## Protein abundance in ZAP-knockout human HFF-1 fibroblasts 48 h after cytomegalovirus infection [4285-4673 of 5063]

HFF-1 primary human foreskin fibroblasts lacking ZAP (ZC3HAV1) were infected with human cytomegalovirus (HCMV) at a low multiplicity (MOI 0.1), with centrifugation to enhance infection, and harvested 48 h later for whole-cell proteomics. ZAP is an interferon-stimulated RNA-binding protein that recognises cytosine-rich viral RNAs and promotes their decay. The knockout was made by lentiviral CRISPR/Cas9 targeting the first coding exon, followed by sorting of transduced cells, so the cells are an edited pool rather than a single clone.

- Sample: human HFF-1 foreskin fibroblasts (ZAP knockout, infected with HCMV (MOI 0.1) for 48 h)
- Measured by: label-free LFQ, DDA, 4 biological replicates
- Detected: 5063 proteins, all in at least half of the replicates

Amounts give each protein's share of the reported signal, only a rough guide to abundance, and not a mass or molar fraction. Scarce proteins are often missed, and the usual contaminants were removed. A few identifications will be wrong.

rank,symbol,name,amount (ppm),detected_in
4285,TP53BP2,Apoptosis-stimulating of p53 protein 2,8.1,4/4
4286,CENPB,Major centromere autoantigen B,8.1,3/4
4287,EVA1B,Protein eva-1 homolog B,8,4/4
4288,DCTPP1,dCTP pyrophosphatase 1,8,3/4
4289,INTS9,Integrator complex subunit 9,8,4/4
4290,CGAS,Cyclic GMP-AMP synthase,8,4/4
4291,CUSTOS,Protein CUSTOS,8,3/4
4292,RGMB,Repulsive guidance molecule B,8,4/4
4293,DLGAP5,Disks large-associated protein 5,8,4/4
4294,PPM1A,Protein phosphatase 1A,8,3/4
4295,FKBP14,Peptidyl-prolyl cis-trans isomerase FKBP14,8,3/4
4296,AP1S2,AP-1 complex subunit sigma-2,8,4/4
4297,FBXO22,F-box only protein 22,8,4/4
4298,ARHGAP5,Rho GTPase-activating protein 5,8,3/4
4299,LYRM7,Complex III assembly factor LYRM7,7.9,3/4
4300,AAMP,Angio-associated migratory cell protein,7.9,4/4
4301,C6orf120,UPF0669 protein C6orf120,7.9,3/4
4302,USP34,Ubiquitin carboxyl-terminal hydrolase 34,7.9,4/4
4303,STX2,Syntaxin-2,7.9,4/4
4304,STEAP3,Metalloreductase STEAP3,7.9,3/4
4305,L2HGDH,"L-2-hydroxyglutarate dehydrogenase, mitochondrial",7.9,4/4
4306,ASMTL,Probable bifunctional dTTP/UTP pyrophosphatase/methyltransferase protein,7.9,4/4
4307,CTSS,Cathepsin S,7.9,2/4
4308,LRCH2,Leucine-rich repeat and calponin homology domain-containing protein 2,7.8,3/4
4309,GGPS1,Geranylgeranyl pyrophosphate synthase,7.8,4/4
4310,LHPP,Phospholysine phosphohistidine inorganic pyrophosphate phosphatase,7.8,3/4
4311,CCS,Copper chaperone for superoxide dismutase,7.8,3/4
4312,ABLIM1,Actin-binding LIM protein 1,7.8,3/4
4313,NLE1,Notchless protein homolog 1,7.8,3/4
4314,VMA22,Vacuolar ATPase assembly protein VMA22,7.8,4/4
4315,PCF11,Pre-mRNA cleavage complex 2 protein Pcf11,7.8,3/4
4316,PTX3,Pentraxin-related protein PTX3,7.8,4/4
4317,MICOS13,MICOS complex subunit MIC13,7.8,4/4
4318,LZTFL1,Leucine zipper transcription factor-like protein 1,7.8,4/4
4319,TMEM38B,Trimeric intracellular cation channel type B,7.8,4/4
4320,LDAH,Lipid droplet-associated hydrolase,7.8,4/4
4321,CAMLG,Guided entry of tail-anchored proteins factor CAMLG,7.7,2/4
4322,DENND2B,DENN domain-containing protein 2B,7.7,3/4
4323,ZMYND8,MYND-type zinc finger-containing chromatin reader ZMYND8,7.7,4/4
4324,FBXW11,F-box/WD repeat-containing protein 11,7.7,4/4
4325,RAP2C,Ras-related protein Rap-2c,7.7,2/4
4326,SGCE,Epsilon-sarcoglycan,7.7,4/4
4327,HMGN4,High mobility group nucleosome-binding domain-containing protein 4,7.7,4/4
4328,SIAE,Sialate O-acetylesterase,7.7,3/4
4329,NSD3,Histone-lysine N-methyltransferase NSD3,7.7,3/4
4330,RBMXL1,"RNA binding motif protein, X-linked-like-1",7.7,3/4
4331,LTBP1,Latent-transforming growth factor beta-binding protein 1,7.7,3/4
4332,NAA30,N-alpha-acetyltransferase 30,7.7,4/4
4333,POLR1D,DNA-directed RNA polymerases I and III subunit RPAC2,7.7,4/4
4334,ELP2,Elongator complex protein 2,7.7,3/4
4335,NUBP1,Cytosolic Fe-S cluster assembly factor NUBP1,7.7,3/4
4336,ABHD6,Monoacylglycerol lipase ABHD6,7.7,4/4
4337,ATP2B3,Plasma membrane calcium-transporting ATPase 3,7.7,3/4
4338,HPF1,Histone PARylation factor 1,7.7,3/4
4339,NPR2,Atrial natriuretic peptide receptor 2,7.6,4/4
4340,MRTFB,Myocardin-related transcription factor B,7.6,2/4
4341,POMGNT1,"Protein O-linked-mannose beta-1,2-N-acetylglucosaminyltransferase 1",7.6,3/4
4342,DUS3L,tRNA-dihydrouridine(47) synthase [NAD(P)(+)]-like,7.6,3/4
4343,TJAP1,Tight junction-associated protein 1,7.6,4/4
4344,GALC,Galactocerebrosidase,7.6,4/4
4345,SYF2,Pre-mRNA-splicing factor SYF2,7.6,2/4
4346,ASPSCR1,Tether containing UBX domain for GLUT4,7.6,4/4
4347,B3GALT6,"Beta-1,3-galactosyltransferase 6",7.6,4/4
4348,PHC2,Polyhomeotic-like protein 2,7.6,4/4
4349,MRAS,Ras-related protein M-Ras,7.6,4/4
4350,ATG4B,Cysteine protease ATG4B,7.6,3/4
4351,MED12,Mediator of RNA polymerase II transcription subunit 12,7.6,4/4
4352,PPIP5K2,Inositol hexakisphosphate and diphosphoinositol-pentakisphosphate kinase 2,7.6,3/4
4353,PRKAR2B,cAMP-dependent protein kinase type II-beta regulatory subunit,7.6,4/4
4354,SAMD4B,Protein Smaug homolog 2,7.6,4/4
4355,MBD3,Methyl-CpG-binding domain protein 3,7.6,4/4
4356,HIGD1A,"HIG1 domain family member 1A, mitochondrial",7.6,4/4
4357,SASH1,SAM and SH3 domain-containing protein 1,7.5,4/4
4358,GATB,"Glutamyl-tRNA(Gln) amidotransferase subunit B, mitochondrial",7.5,4/4
4359,WDR7,WD repeat-containing protein 7,7.5,4/4
4360,CLN6,Ceroid-lipofuscinosis neuronal protein 6,7.5,4/4
4361,LCMT1,Leucine carboxyl methyltransferase 1,7.5,4/4
4362,COMMD2,COMM domain-containing protein 2,7.5,4/4
4363,PIK3R1,Phosphatidylinositol 3-kinase regulatory subunit alpha,7.5,3/4
4364,UXS1,UDP-glucuronic acid decarboxylase 1,7.5,4/4
4365,CDK13,Cyclin-dependent kinase 13,7.5,4/4
4366,TOR3A,Torsin-3A,7.5,4/4
4367,TANC1,Protein TANC1,7.5,4/4
4368,TMEM120A,Transmembrane protein 120A,7.5,4/4
4369,GLCE,D-glucuronyl C5-epimerase,7.5,4/4
4370,SFSWAP,"Splicing factor, suppressor of white-apricot homolog",7.4,4/4
4371,C9orf78,Splicing factor C9orf78,7.4,4/4
4372,NACC1,Nucleus accumbens-associated protein 1,7.4,4/4
4373,RDH10,Retinol dehydrogenase 10,7.4,4/4
4374,POP4,Ribonuclease P protein subunit p29,7.4,3/4
4375,CYBA,Cytochrome b-245 light chain,7.4,2/4
4376,DHFR/DHFR2,Dihydrofolate reductase,7.3,4/4
4377,SPRY4,Protein sprouty homolog 4,7.3,4/4
4378,PTPRF,Receptor-type tyrosine-protein phosphatase F,7.3,3/4
4379,CDC42EP3,Cdc42 effector protein 3,7.3,4/4
4380,DICER1,Endoribonuclease Dicer,7.3,4/4
4381,TBX3,T-box transcription factor TBX3,7.3,3/4
4382,DHTKD1,2-oxoadipate dehydrogenase complex component E1,7.3,4/4
4383,HINT3,Adenosine 5'-monophosphoramidase HINT3,7.3,3/4
4384,XXYLT1,Xyloside xylosyltransferase 1,7.3,4/4
4385,GALNT4,Polypeptide N-acetylgalactosaminyltransferase 4,7.3,4/4
4386,RAB2B,Ras-related protein Rab-2B,7.3,3/4
4387,FOSL2,Fos-related antigen 2,7.2,3/4
4388,COG8,Conserved oligomeric Golgi complex subunit 8,7.2,2/4
4389,CDKN1A,Cyclin-dependent kinase inhibitor 1,7.2,4/4
4390,ERCC1,DNA excision repair protein ERCC-1,7.2,3/4
4391,SLC6A6,Sodium- and chloride-dependent taurine transporter,7.2,4/4
4392,INTS12,Integrator complex subunit 12,7.2,4/4
4393,DHRS3,Short-chain dehydrogenase/reductase 3,7.2,4/4
4394,DIPK2A,Divergent protein kinase domain 2A,7.2,4/4
4395,GPX4,Phospholipid hydroperoxide glutathione peroxidase GPX4,7.2,4/4
4396,LIG4,DNA ligase 4,7.2,4/4
4397,AMDHD2,N-acetylglucosamine-6-phosphate deacetylase,7.2,4/4
4398,VTI1A,Vesicle transport through interaction with t-SNAREs homolog 1A,7.1,4/4
4399,NCK1,SH2/SH3 adapter protein NCK1,7.1,3/4
4400,TMEM41A,Transmembrane protein 41A,7.1,4/4
4401,LETMD1,LETM1 domain-containing protein 1,7.1,4/4
4402,WDR4,tRNA (guanine-N(7)-)-methyltransferase non-catalytic subunit WDR4,7.1,4/4
4403,JUNB,Transcription factor JunB,7.1,4/4
4404,ATRN,Attractin,7.1,4/4
4405,AKAP11,A-kinase anchor protein 11,7.1,4/4
4406,DYM,Dymeclin,7.1,4/4
4407,GRAMD1A,Protein Aster-A,7.1,4/4
4408,PPP1R3D,Protein phosphatase 1 regulatory subunit 3D,7.1,4/4
4409,AFTPH,Aftiphilin,7.1,4/4
4410,ULBP2/RAET1G/RAET1L,UL16-binding protein 2,7,4/4
4411,RING1,E3 ubiquitin-protein ligase RING1,7,4/4
4412,OTUD6B,Deubiquitinase OTUD6B,7,3/4
4413,NFYC,Nuclear transcription factor Y subunit gamma,7,4/4
4414,UPF3B,Regulator of nonsense transcripts 3B,7,4/4
4415,SIDT2,SID1 transmembrane family member 2,7,3/4
4416,MPG,DNA-3-methyladenine glycosylase,7,2/4
4417,MBLAC2,Acyl-coenzyme A thioesterase MBLAC2,7,4/4
4418,CCDC137,Coiled-coil domain-containing protein 137,7,4/4
4419,GFPT2,Glutamine--fructose-6-phosphate aminotransferase [isomerizing] 2,7,4/4
4420,BAIAP2L1,BAR/IMD domain-containing adapter protein 2-like 1,7,3/4
4421,CDC20,Cell division cycle protein 20 homolog,6.9,4/4
4422,NAA20,N-alpha-acetyltransferase 20,6.9,3/4
4423,MED9,Mediator of RNA polymerase II transcription subunit 9,6.9,3/4
4424,TIMM8B,Mitochondrial import inner membrane translocase subunit Tim8 B,6.9,4/4
4425,HRAS,GTPase HRas,6.9,3/4
4426,PMM1,Phosphomannomutase 1,6.9,3/4
4427,RPUSD2,Pseudouridylate synthase RPUSD2,6.9,4/4
4428,CHCHD1,Small ribosomal subunit protein mS37,6.9,3/4
4429,SMC6,Structural maintenance of chromosomes protein 6,6.9,4/4
4430,VAMP2,Vesicle-associated membrane protein 2,6.9,4/4
4431,GNPTG,N-acetylglucosamine-1-phosphotransferase subunit gamma,6.9,4/4
4432,NUMBL,Numb-like protein,6.9,3/4
4433,NT5C,"5'(3')-deoxyribonucleotidase, cytosolic type",6.8,4/4
4434,SLC25A16,Solute carrier family 25 member 16,6.8,3/4
4435,SCARF2,Scavenger receptor class F member 2,6.8,4/4
4436,TBCC,Tubulin-specific chaperone C,6.8,2/4
4437,NINJ1,Ninjurin-1,6.8,3/4
4438,FAM118B,Protein FAM118B,6.8,3/4
4439,MLLT11,Protein AF1q,6.8,3/4
4440,SMURF2,E3 ubiquitin-protein ligase SMURF2,6.8,4/4
4441,CRYBG1,Beta/gamma crystallin domain-containing protein 1,6.8,4/4
4442,BPHL,Serine hydrolase BPHL,6.8,4/4
4443,MAN2B2,Epididymis-specific alpha-mannosidase,6.8,4/4
4444,SMIM12,Small integral membrane protein 12,6.8,4/4
4445,WDR48,WD repeat-containing protein 48,6.8,3/4
4446,MKLN1,Muskelin,6.8,4/4
4447,FUCA1,Tissue alpha-L-fucosidase,6.8,3/4
4448,PPP6R2,Serine/threonine-protein phosphatase 6 regulatory subunit 2,6.7,4/4
4449,TRIR,Telomerase RNA component interacting RNase,6.7,3/4
4450,RGPD3,RanBP2-like and GRIP domain-containing protein 3,6.7,2/4
4451,MAPRE3,Microtubule-associated protein RP/EB family member 3,6.7,3/4
4452,HSPB8,Heat shock protein beta-8,6.7,3/4
4453,POLR1F,DNA-directed RNA polymerase I subunit RPA43,6.7,4/4
4454,ARPIN,Arpin,6.7,3/4
4455,LPGAT1,Acyl-CoA:lysophosphatidylglycerol acyltransferase 1,6.6,3/4
4456,DMAC1,Distal membrane-arm assembly complex protein 1,6.6,4/4
4457,PISD,"Phosphatidylserine decarboxylase proenzyme, mitochondrial",6.6,4/4
4458,NOP10,H/ACA ribonucleoprotein complex subunit 3,6.6,2/4
4459,SHMT1,"Serine hydroxymethyltransferase, cytosolic",6.6,3/4
4460,LZTR1,Leucine-zipper-like transcriptional regulator 1,6.6,4/4
4461,ZZEF1,Zinc finger ZZ-type and EF-hand domain-containing protein 1,6.6,4/4
4462,JAGN1,Protein jagunal homolog 1,6.6,2/4
4463,SLC25A40,Mitochondrial glutathione transporter SLC25A40,6.6,4/4
4464,GGA3,ADP-ribosylation factor-binding protein GGA3,6.6,4/4
4465,CETN2,Centrin-2,6.6,4/4
4466,TMEM259,Membralin,6.5,4/4
4467,ATAD2,ATPase family AAA domain-containing protein 2,6.5,4/4
4468,RBM34,RNA-binding protein 34,6.5,2/4
4469,KCTD10,BTB/POZ domain-containing adapter for CUL3-mediated RhoA degradation protein 3,6.5,4/4
4470,CNNM4,Metal transporter CNNM4,6.5,3/4
4471,KDELR1/KDELR2,ER lumen protein-retaining receptor 1,6.5,3/4
4472,CIC,Protein capicua homolog,6.5,3/4
4473,NAT14,Probable N-acetyltransferase 14,6.5,2/4
4474,ZFP91,E3 ubiquitin-protein ligase ZFP91,6.5,2/4
4475,PLXND1,Plexin-D1,6.5,4/4
4476,FXN,"Frataxin, mitochondrial",6.4,3/4
4477,METTL13,eEF1A lysine and N-terminal methyltransferase,6.4,4/4
4478,GTF2H3,General transcription factor IIH subunit 3,6.4,4/4
4479,BORCS5,BLOC-1-related complex subunit 5,6.4,3/4
4480,LRSAM1,E3 ubiquitin-protein ligase LRSAM1,6.4,2/4
4481,OXSM,"3-oxoacyl-[acyl-carrier-protein] synthase, mitochondrial",6.4,3/4
4482,RBM45,RNA-binding protein 45,6.4,4/4
4483,CHRAC1,Chromatin accessibility complex protein 1,6.4,3/4
4484,UBR2,E3 ubiquitin-protein ligase UBR2,6.4,4/4
4485,TMA16,Translation machinery-associated protein 16,6.4,3/4
4486,ATG2B,Autophagy-related protein 2 homolog B,6.4,4/4
4487,RASSF1,Ras association domain-containing protein 1,6.4,4/4
4488,SDE2,Splicing regulator SDE2,6.4,3/4
4489,SNX29,Sorting nexin-29,6.3,3/4
4490,TAOK2,Serine/threonine-protein kinase TAO2,6.3,4/4
4491,PLXNA2,Plexin-A2,6.3,3/4
4492,NFAT5,Nuclear factor of activated T-cells 5,6.3,2/4
4493,PRKCI,Protein kinase C iota type,6.3,4/4
4494,OXR1,Oxidation resistance protein 1,6.3,3/4
4495,SPATA20,Spermatogenesis-associated protein 20,6.3,3/4
4496,RFT1,Man(5)GlcNAc(2)-PP-dolichol translocation protein RFT1,6.3,2/4
4497,ZFYVE19,Abscission/NoCut checkpoint regulator,6.3,3/4
4498,CTCF,Transcriptional repressor CTCF,6.3,4/4
4499,PIP4P1,"Type 1 phosphatidylinositol 4,5-bisphosphate 4-phosphatase",6.3,4/4
4500,NOM1,Nucleolar MIF4G domain-containing protein 1,6.3,4/4
4501,MSRB2,"Methionine-R-sulfoxide reductase B2, mitochondrial",6.3,3/4
4502,MVK,Mevalonate kinase,6.3,3/4
4503,GTSE1,G2 and S phase-expressed protein 1,6.3,3/4
4504,RNF31,E3 ubiquitin-protein ligase RNF31,6.3,4/4
4505,MTIF2,"Translation initiation factor IF-2, mitochondrial",6.2,3/4
4506,CDC123,Translation initiation factor eIF2 assembly protein,6.2,3/4
4507,PLCD3,"1-phosphatidylinositol 4,5-bisphosphate phosphodiesterase delta-3",6.2,4/4
4508,DAP,Death-associated protein 1,6.2,4/4
4509,UNC93B1,Protein unc-93 homolog B1,6.2,4/4
4510,NISCH,Nischarin,6.2,4/4
4511,POMP,Proteasome maturation protein,6.2,3/4
4512,ATF7,Cyclic AMP-dependent transcription factor ATF-7,6.2,4/4
4513,TARBP2,RISC-loading complex subunit TARBP2,6.2,4/4
4514,ALG9,"Alpha-1,2-mannosyltransferase ALG9",6.1,4/4
4515,STAT5B,Signal transducer and activator of transcription 5B,6.1,2/4
4516,NCBP2,Nuclear cap-binding protein subunit 2,6.1,4/4
4517,B4GALT7,"Beta-1,4-galactosyltransferase 7",6.1,4/4
4518,RUNX1,Runt-related transcription factor 1,6.1,3/4
4519,TGFBR1,TGF-beta receptor type-1,6.1,3/4
4520,DNLZ,DNL-type zinc finger protein,6.1,3/4
4521,BICC1,Protein bicaudal C homolog 1,6.1,3/4
4522,NECAP1,Adaptin ear-binding coat-associated protein 1,6.1,3/4
4523,GSPT2,Eukaryotic peptide chain release factor GTP-binding subunit ERF3B,6.1,3/4
4524,HSPA4L,Heat shock 70 kDa protein 4L,6.1,2/4
4525,GLTP,Glycolipid transfer protein,6.1,2/4
4526,RASSF8,Ras association domain-containing protein 8,6.1,4/4
4527,GEMIN6,Gem-associated protein 6,6.1,3/4
4528,CHMP2A,Charged multivesicular body protein 2a,6.1,2/4
4529,SMYD3,Histone-lysine N-methyltransferase SMYD3,6.1,4/4
4530,PSEN1,Presenilin-1,6.1,3/4
4531,MAPK8,Mitogen-activated protein kinase 8,6.1,3/4
4532,MAP3K7,Mitogen-activated protein kinase kinase kinase 7,6,3/4
4533,YEATS4,YEATS domain-containing protein 4,6,4/4
4534,PTPN13,Tyrosine-protein phosphatase non-receptor type 13,6,4/4
4535,GCFC2,Intron Large complex component GCFC2,6,3/4
4536,MTMR10,Myotubularin-related protein 10,6,3/4
4537,FCGRT,IgG receptor FcRn large subunit p51,6,4/4
4538,RNGTT,mRNA-capping enzyme,6,4/4
4539,YPEL5,Protein yippee-like 5,6,3/4
4540,RNF13,E3 ubiquitin-protein ligase RNF13,6,3/4
4541,C11orf98,Uncharacterized protein C11orf98,6,3/4
4542,GNL3L,Guanine nucleotide-binding protein-like 3-like protein,6,3/4
4543,CEP131,Centrosomal protein of 131 kDa,6,3/4
4544,TNFAIP8,Tumor necrosis factor alpha-induced protein 8,5.9,3/4
4545,TCEAL4,Transcription elongation factor A protein-like 4,5.9,4/4
4546,CRYL1,Lambda-crystallin homolog,5.9,3/4
4547,SRA1,Steroid receptor RNA activator 1,5.9,4/4
4548,IBA57,"Iron-sulfur cluster assembly factor IBA57, mitochondrial",5.9,4/4
4549,EMC9,ER membrane protein complex subunit 9,5.9,4/4
4550,GIT1,ARF GTPase-activating protein GIT1,5.9,3/4
4551,INPP5A,Inositol polyphosphate-5-phosphatase A,5.9,4/4
4552,DNAJC17,DnaJ homolog subfamily C member 17,5.9,3/4
4553,PRPF39,Pre-mRNA-processing factor 39,5.9,3/4
4554,STK11IP,Serine/threonine-protein kinase 11-interacting protein,5.8,3/4
4555,BORCS6,BLOC-1-related complex subunit 6,5.8,4/4
4556,EHMT2,Histone-lysine N-methyltransferase EHMT2,5.8,4/4
4557,ELOA,Elongin-A,5.8,4/4
4558,PIP5K1C,Phosphatidylinositol 4-phosphate 5-kinase type-1 gamma,5.8,2/4
4559,MAGED1,Melanoma-associated antigen D1,5.8,4/4
4560,ASDURF,ASNSD1 upstream open reading frame protein,5.8,4/4
4561,KIRREL1,Kin of IRRE-like protein 1,5.8,2/4
4562,TTK,Dual specificity protein kinase TTK,5.8,4/4
4563,MGAT4B,"Alpha-1,3-mannosyl-glycoprotein 4-beta-N-acetylglucosaminyltransferase B",5.8,4/4
4564,RPP40,Ribonuclease P protein subunit p40,5.8,2/4
4565,PPOX,Protoporphyrinogen oxidase,5.8,4/4
4566,FNBP1,Formin-binding protein 1,5.8,3/4
4567,AP5Z1,AP-5 complex subunit zeta-1,5.8,4/4
4568,FAM83G,Protein FAM83G,5.8,4/4
4569,APAF1,Apoptotic protease-activating factor 1,5.8,4/4
4570,PLEKHA4,Pleckstrin homology domain-containing family A member 4,5.8,3/4
4571,TIMM21,Mitochondrial import inner membrane translocase subunit Tim21,5.8,4/4
4572,WNT5A,Protein Wnt-5a,5.7,2/4
4573,ERCC6L,DNA excision repair protein ERCC-6-like,5.7,4/4
4574,CDKAL1,Threonylcarbamoyladenosine tRNA methylthiotransferase,5.7,4/4
4575,TGFBR2,TGF-beta receptor type-2,5.7,3/4
4576,NSRP1,Nuclear speckle splicing regulatory protein 1,5.7,4/4
4577,INTS2,Integrator complex subunit 2,5.7,4/4
4578,BRD8,Bromodomain-containing protein 8,5.7,4/4
4579,HMCN1,Hemicentin-1,5.7,3/4
4580,ZMIZ2/ZMIZ1,Zinc finger MIZ domain-containing protein 2,5.7,4/4
4581,BRAT1,Integrator complex assembly factor BRAT1,5.7,4/4
4582,MTFR1L,Mitochondrial fission regulator 1-like,5.7,4/4
4583,BMI1,Polycomb complex protein BMI-1,5.7,3/4
4584,C1R,Complement C1r subcomponent,5.7,3/4
4585,MTSS2,Protein MTSS 2,5.7,4/4
4586,RPTOR,Regulatory-associated protein of mTOR,5.7,4/4
4587,THOC5,THO complex subunit 5,5.7,2/4
4588,STX10,Syntaxin-10,5.7,3/4
4589,EFEMP2,EGF-containing fibulin-like extracellular matrix protein 2,5.6,3/4
4590,RNF11,RING finger protein 11,5.6,4/4
4591,ZC2HC1A,Zinc finger C2HC domain-containing protein 1A,5.6,3/4
4592,CTPS2,CTP synthase 2,5.6,4/4
4593,KCTD5,BTB/POZ domain-containing protein KCTD5,5.6,4/4
4594,SLC25A17,Peroxisomal membrane protein PMP34,5.6,3/4
4595,SDR39U1,Epimerase family protein SDR39U1,5.6,4/4
4596,GPR89A/GPR89B,Golgi pH regulator A,5.6,2/4
4597,NUDT4,Diphosphoinositol polyphosphate phosphohydrolase 2,5.6,4/4
4598,DCUN1D5,DCN1-like protein 5,5.5,2/4
4599,FLYWCH2,FLYWCH family member 2,5.5,4/4
4600,GTF2H1,General transcription factor IIH subunit 1,5.5,3/4
4601,BST1,ADP-ribosyl cyclase/cyclic ADP-ribose hydrolase 2,5.5,3/4
4602,MTG1,Mitochondrial ribosome-associated GTPase 1,5.5,4/4
4603,PDGFRA,Platelet-derived growth factor receptor alpha,5.5,3/4
4604,SMG8,Nonsense-mediated mRNA decay factor SMG8,5.5,3/4
4605,SPOUT1,28S rRNA (uridine-N(3))-methyltransferase,5.5,4/4
4606,PTPRG,Receptor-type tyrosine-protein phosphatase gamma,5.5,3/4
4607,NAPRT,Nicotinate phosphoribosyltransferase,5.5,3/4
4608,SEPHS2,"Selenide, water dikinase 2",5.4,3/4
4609,NHLRC3,NHL repeat-containing protein 3,5.4,2/4
4610,VEZF1,Vascular endothelial zinc finger 1,5.4,4/4
4611,SETD7,Histone-lysine N-methyltransferase SETD7,5.4,4/4
4612,FZD7,Frizzled-7,5.4,3/4
4613,DAGLB,Diacylglycerol lipase-beta,5.4,4/4
4614,HELLS,Lymphoid-specific helicase,5.4,4/4
4615,CYLD,Ubiquitin carboxyl-terminal hydrolase CYLD,5.4,4/4
4616,TMEM63B,Mechanosensitive cation channel TMEM63B,5.4,3/4
4617,NME7,Nucleoside diphosphate kinase homolog 7,5.4,3/4
4618,MED29,Mediator of RNA polymerase II transcription subunit 29,5.4,3/4
4619,GALK2,N-acetylgalactosamine kinase,5.3,4/4
4620,PPP3CB,Serine/threonine-protein phosphatase 2B catalytic subunit beta isoform,5.3,4/4
4621,MTARC2,Mitochondrial amidoxime reducing component 2,5.3,4/4
4622,MPV17,Mitochondrial inner membrane protein Mpv17,5.3,2/4
4623,GLMN,Glomulin,5.3,4/4
4624,RNASEH2A,Ribonuclease H2 subunit A,5.3,3/4
4625,CPSF4,Cleavage and polyadenylation specificity factor subunit 4,5.3,3/4
4626,GSTZ1,Maleylacetoacetate isomerase,5.3,2/4
4627,ORC3,Origin recognition complex subunit 3,5.3,4/4
4628,FAM120C,Constitutive coactivator of PPAR-gamma-like protein 2,5.3,4/4
4629,HDDC2,5'-deoxynucleotidase HDDC2,5.3,4/4
4630,S100A9,Protein S100-A9,5.3,2/4
4631,RPP25,Ribonuclease P protein subunit p25,5.3,4/4
4632,PAAF1,Proteasomal ATPase-associated factor 1,5.2,4/4
4633,CRLF3,Cytokine receptor-like factor 3,5.2,3/4
4634,LIMD1,LIM domain-containing protein 1,5.2,4/4
4635,RBM33,RNA-binding protein 33,5.2,3/4
4636,RMC1,Regulator of MON1-CCZ1 complex,5.2,4/4
4637,ECHDC3,"Enoyl-CoA hydratase domain-containing protein 3, mitochondrial",5.2,4/4
4638,RNF170,E3 ubiquitin-protein ligase RNF170,5.2,4/4
4639,STS,Steryl-sulfatase,5.2,3/4
4640,GPR176,G-protein coupled receptor 176,5.2,4/4
4641,NLRX1,NLR family member X1,5.2,4/4
4642,C19orf53,Leydig cell tumor 10 kDa protein homolog,5.2,3/4
4643,ATP7A,Copper-transporting ATPase 1,5.2,3/4
4644,ZNF148,Zinc finger protein 148,5.2,3/4
4645,RPP25L,Ribonuclease P protein subunit p25-like protein,5.2,4/4
4646,ANKZF1,tRNA endonuclease ANKZF1,5.2,3/4
4647,MRGBP,MRG/MORF4L-binding protein,5.1,3/4
4648,CHD1,Chromodomain-helicase-DNA-binding protein 1,5.1,2/4
4649,C17orf75,Protein Njmu-R1,5.1,4/4
4650,PBLD,Phenazine biosynthesis-like domain-containing protein,5.1,4/4
4651,SPNS1,Protein spinster homolog 1,5.1,4/4
4652,ARHGAP12,Rho GTPase-activating protein 12,5.1,4/4
4653,ATP11B,Phospholipid-transporting ATPase IF,5.1,3/4
4654,TNFRSF11B,Tumor necrosis factor receptor superfamily member 11B,5.1,3/4
4655,POLRMT,"DNA-directed RNA polymerase, mitochondrial",5.1,4/4
4656,ZMAT2,Zinc finger matrin-type protein 2,5.1,3/4
4657,TMEM230,Transmembrane protein 230,5.1,2/4
4658,B4GAT1,"Beta-1,4-glucuronyltransferase 1",5.1,4/4
4659,WDR47,WD repeat-containing protein 47,5,4/4
4660,MARS2,"Methionine--tRNA ligase, mitochondrial",5,4/4
4661,BECN1,Beclin-1,5,4/4
4662,NDST1,Bifunctional heparan sulfate N-deacetylase/N-sulfotransferase 1,5,4/4
4663,SH3D19,SH3 domain-containing protein 19,5,3/4
4664,NFKBIB,NF-kappa-B inhibitor beta,5,4/4
4665,UHRF2,E3 ubiquitin-protein ligase UHRF2,5,3/4
4666,TUBGCP6,Gamma-tubulin complex component 6,5,3/4
4667,CLCN3,H(+)/Cl(-) exchange transporter 3,5,2/4
4668,KCNAB2,Voltage-gated potassium channel subunit beta-2,5,4/4
4669,SNF8,Vacuolar-sorting protein SNF8,5,2/4
4670,TRAPPC9,Trafficking protein particle complex subunit 9,5,3/4
4671,DDX55,ATP-dependent RNA helicase DDX55,5,4/4
4672,AGPAT4,1-acyl-sn-glycerol-3-phosphate acyltransferase delta,4.9,3/4
4673,TBC1D4,TBC1 domain family member 4,4.9,3/4